# BOP1 – Ribosome biogenesis protein BOP1 in Bos taurus

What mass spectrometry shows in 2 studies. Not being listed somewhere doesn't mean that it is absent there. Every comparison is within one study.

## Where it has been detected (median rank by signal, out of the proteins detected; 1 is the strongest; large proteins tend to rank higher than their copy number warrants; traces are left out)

- MDBK cells  #930 of 3100 (1 study)
- MDBK cells (Bos taurus with Caprine alphaherpesvirus 1)  #960 of 3100 (1 study)
- myoblasts  #2900 of 4800 (1 study)

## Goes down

- primary bovine myoblast lines derived from skeletal muscle and expanded in culture; conventional differentiation medium vs undifferentiated myoblasts in myoblast medium: 1.7× (n=2)